Title: Proteins of Arabidopsis thaliana seedling roots one hour after transfer to control plates (rows 1–249 of 7977)

Arabidopsis thaliana Col-0 seedlings were grown vertically on half-strength Murashige and Skoog agar, with the root zone kept dark. They were moved to fresh control plates and harvested after one hour, and the roots were analysed separately from the shoots. These are the unstressed root reference for a salt and osmotic stress time course.

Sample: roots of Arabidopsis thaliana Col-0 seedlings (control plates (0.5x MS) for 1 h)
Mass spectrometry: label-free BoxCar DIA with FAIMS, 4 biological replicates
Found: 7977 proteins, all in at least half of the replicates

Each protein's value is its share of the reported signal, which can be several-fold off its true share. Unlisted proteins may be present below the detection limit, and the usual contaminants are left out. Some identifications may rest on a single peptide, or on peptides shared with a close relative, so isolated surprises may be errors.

Glyceraldehyde-3-phosphate dehydrogenase GAPC2, cytosolic (GAPC2) [Q9FX54] | 2.3%
GTP binding Elongation factor Tu family protein (AT1G07920) | 2.2%
5-methyltetrahydropteroyltriglutamate--homocysteine methyltransferase 1 (MS1) [O50008] | 1.1%
Beta-glucosidase 23 (BGLU23) [Q9SR37] | 0.98%
Small ribosomal subunit protein uS4z (RPS9B) [Q9LXG1] | 0.68%
Beta-glucosidase 21 (BGLU21) [Q9C525] | 0.62%
Fructose-bisphosphate aldolase 8, cytosolic (FBA8) [Q9LF98] | 0.61%
Probable histone H2A.4 (At5g02560) [Q9LZ46] | 0.55%
Elongation factor 2 (LOS1) [Q9ASR1] | 0.52%
Small ribosomal subunit protein uS15z (RPS13A) [P59223] | 0.49%
Small ribosomal subunit protein uS3z (RPS3A) [Q9SIP7] | 0.48%
ATP synthase subunit alpha, mitochondrial (ATPA) [P92549] | 0.48%
MLP-like protein 34 (MLP34) [Q9SSK7] | 0.47%
Uclacyanin-2 (At2g44790) [O80517] | 0.47%
Lysine--tRNA ligase, cytoplasmic (At3g11710) [Q9ZPI1] | 0.44%
Glutathione S-transferase F8, chloroplastic (GSTF8) [Q96266] | 0.44%
TSA1-like protein (NAI2) [Q9LSB4] | 0.43%
tubulin alpha-4 chain (AT1G04820) | 0.41%
GDSL esterase/lipase 22 (GLL22) [Q1H583] | 0.4%
Thioredoxin H3 (TRX3) [Q42403] | 0.4%
Glutathione S-transferase U19 (GSTU19) [Q9ZRW8] | 0.39%
MLP-like protein 328 (MLP328) [Q9ZVF3] | 0.39%
14-3-3-like protein GF14 phi (GRF4) [P46077] | 0.39%
V-type proton ATPase catalytic subunit A (VHA-A) [O23654] | 0.38%
V-type proton ATPase subunit B3 (VHA-B3) [Q8W4E2] | 0.37%
Large ribosomal subunit protein uL2z (RPL8A) [P46286] | 0.36%
Alpha-dioxygenase 1 (DOX1) [Q9SGH6] | 0.36%
Large ribosomal subunit protein uL11z (RPL12A) [P50883] | 0.35%
ATP synthase subunit beta-1, mitochondrial (At5g08670/At5g08680/At5g08690) [P83483] | 0.35%
Jacalin-related lectin 34 (JAL34) [O04310] | 0.35%
Glutamate dehydrogenase 2 (GDH2) [Q38946] | 0.35%
Large ribosomal subunit protein eL18y (RPL18B) [P42791] | 0.34%
Ubiquitin-ribosomal protein eS31y fusion protein (RPS27AB/RPS27AC) [P59232] | 0.33%
Histone H2B.3 (At2g28720) [Q9SI96] | 0.32%
Adenosylhomocysteinase 1 (SAHH1) [O23255] | 0.32%
Probable fructokinase-1 (At2g31390) [Q9SID0] | 0.3%
L-ascorbate peroxidase 1, cytosolic (APX1) [Q05431] | 0.3%
Mitochondrial phosphate carrier protein 3, mitochondrial (MPT3) [Q9FMU6] | 0.3%
PYK10-binding protein 1 (PBP1) [O04314] | 0.29%
Large ribosomal subunit protein eL20w (RPL18AD/RPL18A1) [Q8L7K0] | 0.29%
Heat shock 70 kDa protein 1 (HSP70-1) [P22953] | 0.29%
Small ribosomal subunit protein uS13z/uS13y/uS13x (RPS18A) [P34788] | 0.29%
PLAT domain-containing protein 2 (PLAT2) [Q9SIE7] | 0.28%
Actin-11 (ACT11) [P53496] | 0.28%
Glycine-rich RNA-binding protein 8 (RBG8) [Q03251] | 0.27%
Malate dehydrogenase 1, cytoplasmic (MDH1) [P93819] | 0.27%
Tubulin beta-8 chain (TUBB8) [P29516] | 0.26%
Mitochondrial outer membrane protein porin 1 (VDAC1) [Q9SRH5] | 0.25%
ADP,ATP carrier protein 1, mitochondrial (AAC1) [P31167] | 0.25%
Hypersensitive-induced response protein 3 (HIR3) [Q9SRH6] | 0.25%
Glutathione S-transferase F9 (GSTF9) [O80852] | 0.24%
Thiohydroximate-O-sulfate sulfur/sulfate-lyase (nitrile-forming) NSP1 (NSP1) [Q9SDM9] | 0.24%
Eukaryotic aspartyl protease family protein (At5g07030) [AT5G07030] | 0.24%
Peroxidase 32 (PER32) [Q9LHB9] | 0.23%
ADP,ATP carrier protein 2, mitochondrial (AAC2) [P40941] | 0.23%
Large ribosomal subunit protein uL18z (RPL5A) [Q8LBI1] | 0.22%
V-type proton ATPase subunit C (VHA-C) [Q9SDS7] | 0.22%
Phosphoglycerate kinase 3, cytosolic (PGK3) [Q9SAJ4] | 0.22%
Aconitate hydratase 1 (ACO1) [Q42560] | 0.21%
NADP-dependent malic enzyme 2 (NADP-ME2) [Q9LYG3] | 0.21%
Small ribosomal subunit protein uS9y (RPS16B) [Q9M8X9] | 0.21%
Small ribosomal subunit protein eS19y (RPS19B) [Q9LF30] | 0.21%
Small ribosomal subunit protein uS9z (RPS16A) [Q9SK22] | 0.2%
Translationally-controlled tumor protein 1 (TCTP1) [P31265] | 0.2%
Glutathione S-transferase family protein (At4g19880) [AT4G19880] | 0.2%
Triosephosphate isomerase, chloroplastic (TIM) [Q9SKP6] | 0.2%
Large ribosomal subunit protein eL8z (RPL7AA) [P49692] | 0.2%
Large ribosomal subunit protein uL14x/uL14z/uL14y (RPL23A) [P49690] | 0.19%
Glutathione S-transferase F10 (GSTF10) [P42761] | 0.19%
Large ribosomal subunit protein eL13z (RPL13B) [P41127] | 0.19%
Peptidyl-prolyl cis-trans isomerase CYP18-3 (CYP18-3) [P34790] | 0.19%
Bifunctional enolase 2/transcriptional activator (ENO2) [P25696] | 0.18%
Thioesterase superfamily protein (At5g10160) [AT5G10160] | 0.18%
Aspartic proteinase A1 (APA1) [O65390] | 0.18%
Large ribosomal subunit protein eL15z (RPL15A/RPL15B) [O23515] | 0.18%
Eukaryotic translation initiation factor 5A-2 (ELF5A-2) [Q93VP3] | 0.17%
Small ribosomal subunit protein eS4y (RPS4B) [P49204] | 0.17%
Adenine phosphoribosyltransferase 1, chloroplastic (APT1) [P31166] | 0.17%
Phospholipase D alpha 1 (PLDALPHA1) [Q38882] | 0.17%
Cytosolic isocitrate dehydrogenase [NADP] (CICDH) [Q9SRZ6] | 0.17%
Small ribosomal subunit protein RACK1z (RACK1A) [O24456] | 0.17%
Large ribosomal subunit protein uL30y (RPL7B) [P60040] | 0.17%
Non-classical arabinogalactan protein 31 (AGP31) [Q9FZA2] | 0.16%
Large ribosomal subunit protein eL27y (RPL27B) [Q8LCL3] | 0.16%
Actin-8 (ACT8/ACT2) [Q96293] | 0.16%
Tubulin beta-9 chain (TUBB9) [P29517] | 0.16%
Calreticulin-1 (CRT1) [O04151] | 0.16%
Peptidyl-prolyl cis-trans isomerase CYP18-4 (CYP18-4) [Q42406] | 0.16%
Chaperonin CPN60, mitochondrial (CPN60) [P29197] | 0.16%
vacuolar ATP synthase catalytic subunit-related / V-ATPase-related / vacuolar proton pump-like protein (AT1G16820) | 0.16%
Elongation factor 1-beta 2 (At5g19510) [Q9SCX3] | 0.16%
ATPase 1, plasma membrane-type (AHA1) [P20649] | 0.16%
Biotin carboxylase, chloroplastic (CAC2) [O04983] | 0.15%
Kunitz trypsin inhibitor 5 (KTI5) [Q9LMU2] | 0.15%
Heat shock 70 kDa protein BIP1 (BIP1) [Q9LKR3] | 0.15%
Glutathione S-transferase DHAR1, mitochondrial (DHAR1) [Q9FWR4] | 0.15%
Catalase-2 (CAT2) [P25819] | 0.15%
Probable phosphoglucomutase, cytoplasmic 1 (At1g23190) [O49299] | 0.15%
Inactive GDSL esterase/lipase-like protein 23 (GLL23) [Q8W4H8] | 0.15%
12-oxophytodienoate reductase 1 (OPR1) [Q8LAH7] | 0.15%
Peroxidase 57 (PER57) [Q43729] | 0.15%
Probable phosphoglucomutase, cytoplasmic 2 (At1g70730) [Q9SGC1] | 0.15%
Glyceraldehyde-3-phosphate dehydrogenase GAPC1, cytosolic (GAPC1) [P25858] | 0.14%
Peroxidase 69 (PER69) [Q96511] | 0.14%
Large ribosomal subunit protein eL20y (RPL18AB) [P51418] | 0.14%
TRAF-like family protein (AT3G20370) | 0.14%
Trans-cinnamate 4-monooxygenase (CYP73A5) [P92994] | 0.13%
Glutathione S-transferase F3 (GSTF3) [Q9SLM6] | 0.13%
Plasma membrane-associated cation-binding protein 1 (PCAP1) [Q96262] | 0.13%
Ras-related protein RABA1c (RABA1C) [Q9FK68] | 0.13%
EP1-like glycoprotein 3 (At1g78850) [Q9ZVA4] | 0.13%
Aldolase-type TIM barrel family protein (AT5G13420.1) | 0.13%
Patellin-3 (PATL3) [Q56Z59] | 0.13%
Small ribosomal subunit protein eS24z (RPS24A) [Q9SS17] | 0.13%
Patellin-2 (PATL2) [Q56ZI2] | 0.13%
GTP-binding nuclear protein Ran-1 (RAN1) [P41916] | 0.13%
Peroxiredoxin-2E, chloroplastic (PRXIIE) [Q949U7] | 0.13%
Phosphoglycerate kinase 2, chloroplastic (At1g56190) [P50318] | 0.12%
Clathrin heavy chain 2 (CHC2) [Q0WLB5] | 0.12%
Dihydrolipoyllysine-residue acetyltransferase component 2 of pyruvate dehydrogenase complex, mitochondrial (At3g13930) [Q8RWN9] | 0.12%
Large ribosomal subunit protein eL22y (RPL22C) [Q9FE58] | 0.12%
TRAF-like family protein (AT5G26280) | 0.12%
Large ribosomal subunit protein P2z (RPP2A) [P51407] | 0.12%
Myrosinase 4 (TGG4) [Q8GRX1] | 0.12%
Serine hydroxymethyltransferase 4 (SHM4) [O23254] | 0.12%
Probable elongation factor 1-gamma 1 (At1g09640) [O04487] | 0.12%
Small ribosomal subunit protein uS8x (RPS15AD) [Q9LX88] | 0.12%
Jacalin-related lectin 33 (JAL33) [O04311] | 0.12%
HR-like lesion-inducing protein-like protein (AT4G14420.1) | 0.12%
Nucleoside diphosphate kinase 1 (NDK1) [P39207] | 0.12%
Peroxidase 34 (PER34) [Q9SMU8] | 0.12%
Monodehydroascorbate reductase 2 (MDAR2) [Q93WJ8] | 0.12%
DEAD/DEAH box RNA helicase family protein (AT5G11200) | 0.12%
Aldehyde dehydrogenase family 7 member B4 (ALDH7B4) [Q9SYG7] | 0.12%
Dicarboxylate transporter 1, chloroplastic (DIT1) [Q9LXV3] | 0.12%
Small ribosomal subunit protein eS25x (RPS25D) [Q8GYL5] | 0.11%
Cytochrome c oxidase subunit 2 (COX2) [P93285] | 0.11%
Eukaryotic aspartyl protease family protein (AT1G03220.1) | 0.11%
Ras-related protein RABD1 (RABD1) [Q9ZRE2] | 0.11%
Small ribosomal subunit protein uS5z (RPS2A/RPS2B) [Q8L8Y0] | 0.11%
Glycine-rich RNA-binding protein 7 (RBG7) [Q03250] | 0.11%
Nitrilase 1 (NIT1) [P32961] | 0.11%
Probable 2,3-bisphosphoglycerate-independent phosphoglycerate mutase 2 (PGM2) [Q9M9K1] | 0.11%
ATP synthase subunit gamma, mitochondrial (ATPC) [Q96250] | 0.11%
MD-2-related lipid-recognition protein 3 (ML3) [Q9FF98] | 0.11%
Small ribosomal subunit protein eS8z (RPS8A) [Q93VG5] | 0.11%
cytochrome-c oxidase/ electron carrier (AT4G21105) | 0.11%
6-phosphogluconate dehydrogenase, decarboxylating 1, chloroplastic (PGD1) [Q9SH69] | 0.11%
Polyketide cyclase/dehydrase and lipid transport superfamily protein (At4g23670) [AT4G23670] | 0.1%
Succinate dehydrogenase [ubiquinone] flavoprotein subunit 1, mitochondrial (SDH1-1) [O82663] | 0.1%
Peptidyl-prolyl cis-trans isomerase CYP19-1 (CYP19-1) [Q38900] | 0.1%
Large ribosomal subunit protein uL29y (RPL35B) [O80626] | 0.1%
Large ribosomal subunit protein eL8y (RPL7AB) [Q9LZH9] | 0.1%
TRAF-like family protein (AT5G26260.1) | 0.1%
Aquaporin PIP2-1 (PIP2-1) [P43286] | 0.1%
5-methyltetrahydropteroyltriglutamate--homocysteine methyltransferase 2 (MS2) [Q9SRV5] | 0.1%
3-ketoacyl-CoA thiolase 2, peroxisomal (PED1) [Q56WD9] | 0.099%
1-aminocyclopropane-1-carboxylate oxidase 2 (ACO2) [Q41931] | 0.099%
S-adenosylmethionine synthase 3 (METK3) [Q9SJL8] | 0.099%
Oxalate--CoA ligase (AAE3) [Q9SMT7] | 0.099%
Heat shock 70 kDa protein 14 (HSP70-14) [Q9S7C0] | 0.099%
Heat shock 70 kDa protein 10, mitochondrial (HSP70-10) [Q9LDZ0] | 0.099%
Nucleoside diphosphate kinase III, chloroplastic/mitochondrial (NDPK3) [O49203] | 0.098%
Citrate synthase 4, mitochondrial (CSY4) [P20115] | 0.097%
Small ribosomal subunit protein uS3y (RPS3B) [Q9M339] | 0.097%
Fructose-bisphosphate aldolase 6, cytosolic (FBA6) [Q9SJQ9] | 0.097%
Ribonuclease TUDOR 1 (TSN1) [Q8VZG7] | 0.097%
Endoplasmin homolog (HSP90-7) [Q9STX5] | 0.096%
Phosphoenolpyruvate carboxylase 3 (PPC3) [Q84VW9] | 0.095%
Large ribosomal subunit protein P1w (RPP1A) [Q8LCW9] | 0.095%
Small ribosomal subunit protein eS7z (RPS7A) [Q9C514] | 0.094%
Cytochrome P450 81F4 (CYP81F4) [Q9SZU1] | 0.094%
Large ribosomal subunit protein eL34z (RPL34A) [Q42351] | 0.093%
Peroxidase 30 (PER30) [Q9LSY7] | 0.092%
Annexin D2 (ANN2) [Q9XEE2] | 0.092%
Mitochondrial outer membrane protein porin 3 (VDAC3) [Q9SMX3] | 0.092%
Large ribosomal subunit protein eL14y (RPL14B) [Q9T043] | 0.091%
Large ribosomal subunit protein P1y (RPP1C) [Q8LEQ0] | 0.091%
NAD(P)H dehydrogenase (quinone) FQR1 (FQR1) [Q9LSQ5] | 0.091%
Ketol-acid reductoisomerase, chloroplastic (At3g58610) [Q05758] | 0.091%
T-complex protein 1 subunit zeta 1 (CCT6A) [Q9M888] | 0.09%
Alpha-xylosidase 1 (XYL1) [Q9S7Y7] | 0.09%
Catalase-3 (CAT3) [Q42547] | 0.09%
Heat shock 70 kDa protein 6, chloroplastic (HSP70-6) [Q9STW6] | 0.09%
Cell division control protein 48 homolog E (CDC48E) [Q9LZF6] | 0.09%
Alanine aminotransferase 1, mitochondrial (ALAAT1) [F4I7I0] | 0.09%
Hyperosmolality-gated Ca2+ permeable channel 3.1 (OSCA3.1) [Q9C8G5] | 0.089%
Elongation factor Tu, mitochondrial (TUFA) [Q9ZT91] | 0.088%
MD-2-related lipid recognition domain-containing protein (At5g23840) [AT5G23840] | 0.088%
Large ribosomal subunit protein uL11y (RPL12B) [Q9LFH5] | 0.087%
Eukaryotic aspartyl protease family protein (At3g54400) [AT3G54400] | 0.087%
Fasciclin-like arabinogalactan protein 7 (FLA7) [Q9SJ81] | 0.087%
Large ribosomal subunit protein uL6z/uL6y (RPL9B) [P49209] | 0.086%
MLP-like protein 329 (MLP329) [Q9ZVF2] | 0.086%
Metacaspase-4 (AMC4) [O64517] | 0.086%
Farnesyl pyrophosphate synthase 1, mitochondrial (FPS1) [Q09152] | 0.085%
Glycine--tRNA ligase, mitochondrial 1 (At1g29880) [O23627] | 0.085%
Persulfide dioxygenase ETHE1 homolog, mitochondrial (GLY3) [Q9C8L4] | 0.085%
tubulin alpha-3 (AT5G19770.1) | 0.085%
Heat shock protein 90-3 (HSP90-3) [P51818] | 0.084%
V-type proton ATPase subunit H (VHA-H) [Q9LX65] | 0.083%
10 kDa chaperonin, mitochondrial (CPN10) [P34893] | 0.083%
Eukaryotic initiation factor 4A-1 (EIF4A1) [P41376] | 0.083%
3-oxoacyl-[acyl-carrier-protein] reductase, chloroplastic (At1g24360) [P33207] | 0.083%
Cysteine synthase 1 (OASA1) [P47998] | 0.082%
Large ribosomal subunit protein eL22z (RPL22B) [Q9M9W1] | 0.082%
Laccase-7 (LAC7) [Q9SR40] | 0.081%
Formate--tetrahydrofolate ligase (THFS) [Q9SPK5] | 0.081%
Probable NAD(P)H dehydrogenase (quinone) FQR1-like 1 (At4g27270) [Q6NQE2] | 0.081%
Transcription factor TGA5 (TGA5) [Q39163] | 0.081%
Adenine nucleotide alpha hydrolases-like superfamily protein (AT3G53990.1) | 0.08%
Aquaporin TIP1-2 (TIP1-2) [Q41963] | 0.08%
Large ribosomal subunit protein eL6x (RPL6C/RPL6B) [Q9C9C5] | 0.08%
Aquaporin PIP2-2 (PIP2-2) [P43287] | 0.079%
14-3-3-like protein G-BOX factor 14 lambda (GRF6) [P48349] | 0.079%
Succinate--CoA ligase [ADP-forming] subunit beta, mitochondrial (At2g20420) [O82662] | 0.078%
TRAF-like family protein (At1g58270) [AT1G58270] | 0.078%
Coatomer subunit alpha-1 (At1g62020) [Q94A40] | 0.078%
Small ribosomal subunit protein eS6z (RPS6A) [O48549] | 0.077%
Small ribosomal subunit protein RACK1y (RACK1B) [Q9C4Z6] | 0.077%
Small ribosomal subunit protein uS10z/uS10x (RPS20A) [P49200] | 0.077%
Phosphoserine aminotransferase 1, chloroplastic (PSAT1) [Q96255] | 0.076%
Jacalin-related lectin 35 (JAL35) [O04309] | 0.076%
26S proteasome non-ATPase regulatory subunit 6 homolog (RPN7) [Q93Y35] | 0.075%
Peroxidase 22 (PER22) [P24102] | 0.075%
Pyrophosphate--fructose 6-phosphate 1-phosphotransferase subunit alpha 1 (PFP-ALPHA1) [Q9SYP2] | 0.075%
Large ribosomal subunit protein uL4y (RPL4D) [P49691] | 0.075%
V-type proton ATPase subunit E1 (VHA-E1) [Q39258] | 0.074%
SNF1-related protein kinase regulatory subunit gamma-1 (KING1) [Q8LBB2] | 0.073%
UPF0235 protein At5g63440 (At5g63440) [Q8GWQ6] | 0.073%
T-complex protein 1 subunit epsilon (CCT5) [O04450] | 0.073%
Chaperonin 60 subunit alpha 1, chloroplastic (CPN60A1) [P21238] | 0.071%
Biotin carboxyl carrier protein of acetyl-CoA carboxylase 2, chloroplastic (BCCP2) [Q9LLC1] | 0.071%
Small ribosomal subunit protein eS26z (RPS26B) [Q8LPJ7] | 0.071%
Putative alpha-xylosidase 2 (XYL2) [F4J6T7] | 0.071%
Large ribosomal subunit protein uL4z (RPL4A) [Q9SF40] | 0.07%
Small ribosomal subunit protein eS10x (RPS10C) [Q9LTF2] | 0.07%
Glucose-6-phosphate 1-dehydrogenase 3, chloroplastic (G6PD3) [Q8L743] | 0.069%
Aspartate--tRNA ligase 2, cytoplasmic (IBI1) [Q9M084] | 0.069%
Bifunctional inhibitor/lipid-transfer protein/seed storage 2S albumin superfamily protein (At5g46900) [AT5G46900] | 0.069%
DNA-directed RNA polymerase subunit beta (Protein of unknown function%2C DUF642) (AT3G08030) | 0.069%
Peroxisomal acyl-coenzyme A oxidase 1 (ACX1) [O65202] | 0.069%
Triosephosphate isomerase, cytosolic (CTIMC) [P48491] | 0.069%
HXXXD-type acyl-transferase family protein (AT4G15390) | 0.069%
Monodehydroascorbate reductase, chloroplastic/mitochondrial (MDAR5) [P92947] | 0.068%
Proteasome subunit beta type-7-A (PBB1) [O23710] | 0.068%
Aconitate hydratase 3, mitochondrial (ACO3) [Q9SIB9] | 0.068%
Eukaryotic aspartyl protease family protein (AT1G03230.1) | 0.068%
Pyruvate kinase family protein (At3g52990) [AT3G52990] | 0.068%

Photosynthetic proteins are not among the leaders. Instead the top of the list holds cytosolic glycolytic enzymes, translation factors, ribosomal proteins, mitochondrial ATP synthase and vacuolar ATPase subunits. The ER-body beta-glucosidases BGLU23 (PYK10) and BGLU21, together with the PYK10-binding protein PBP1 and jacalin-related lectins, are characteristic of Arabidopsis roots.